**SerRS-m (Seryl-tRNA synthetase), Drosophila melanogaster**

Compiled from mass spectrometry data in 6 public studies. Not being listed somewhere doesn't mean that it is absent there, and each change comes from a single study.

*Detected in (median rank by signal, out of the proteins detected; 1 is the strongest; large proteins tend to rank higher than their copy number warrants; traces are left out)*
* flight muscle	#1500 of 2200 (1 study)
* S2R+ cells	#2500 of 4200 (1 study)
* larva	#3400 of 5100 (2 studies, 3200 to 3500)
* prepupa	#4300 of 6900 (1 study)

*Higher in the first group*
* P. entomophila infection (6 h) vs uninfected, in dissected guts of adult male Drosophila melanogaster: 1.8-fold (n=5)
* P. entomophila infection (16 h) vs uninfected, in dissected guts of adult male Drosophila melanogaster: 2.1-fold (n=5)
* P. entomophila infection (16 h) vs uninfected, in dissected guts of adult female Drosophila melanogaster: 2.6-fold (n=5)

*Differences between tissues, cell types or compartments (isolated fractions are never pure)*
* jump muscle vs flight muscle, in Drosophila melanogaster: 1.9-fold lower (n=2)